# THO complex subunit 4 (NP_001264836.1), Gallus gallus

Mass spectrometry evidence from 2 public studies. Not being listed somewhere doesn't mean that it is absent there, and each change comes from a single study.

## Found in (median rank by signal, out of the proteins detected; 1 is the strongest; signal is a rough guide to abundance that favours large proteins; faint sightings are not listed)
- upper beak epithelium	no. 700 of 1500 (1 study)
- egg tooth	no. 690 of 1400 (1 study)
- DF-1 cells	no. 1300 of 2800 (1 study)
- DF-1 cells (Gallus gallus with Infectious bursal disease virus)	no. 1600 of 2900 (1 study)